Probable endonuclease 4 (end), Mycobacterium tuberculosis

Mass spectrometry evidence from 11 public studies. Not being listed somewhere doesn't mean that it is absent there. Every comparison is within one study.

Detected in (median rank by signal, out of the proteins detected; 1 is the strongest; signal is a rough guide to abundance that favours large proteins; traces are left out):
* cultured cells	no. 560 of 2000 (11 studies, middle half 440 to 690)

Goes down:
* Mycobacterium tuberculosis cultures | clinical isolate (SW series) vs H37Rv | quantified only in H37Rv (n=2)
* Mycobacterium tuberculosis H37Rv cultures in Sauton's medium | zinc-limited vs zinc-replete medium | 4.7x (n=3)